Staphylococcus aureus 5'-methylthioadenosine/S-adenosylhomocysteine nucleosidase (mtnN) [Q2FXX8]

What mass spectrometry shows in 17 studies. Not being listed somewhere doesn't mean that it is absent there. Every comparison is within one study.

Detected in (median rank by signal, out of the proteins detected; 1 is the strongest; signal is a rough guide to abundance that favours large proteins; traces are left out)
cultured cells  #510 of 1400 (17 studies, middle half 410 to 630)

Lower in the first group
Staphylococcus aureus strain BPH2819 cultured cells | pooled human serum (2 h) vs RPMI 1640 medium (2 h) | 1.6x (n=6)
ciprofloxacin-resistant Staphylococcus aureus (strain NCTC 8325 background) | A549 cell infection environment vs TSB medium | 1.7x (n=3)
Staphylococcus aureus JE2 (MRSA) cultures grown on agar | growth in milk vs growth on BHI | 2.3x (n=5)
Staphylococcus aureus JE2 (MRSA) cultures grown on agar | growth in milk vs growth on bovine serum | 1.7x (n=5)

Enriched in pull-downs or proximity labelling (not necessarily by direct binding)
Staphylococcus aureus USA300 Lac (JE2) cells, UV-irradiated, biotin-clicked and streptavidin-enriched | 3 µM L15 probe vs DMSO | 2.2x (n=4)
Staphylococcus aureus USA300 Lac (JE2) cells, UV-irradiated, biotin-clicked and streptavidin-enriched | 6 µM L15 probe vs DMSO | 3x (n=4)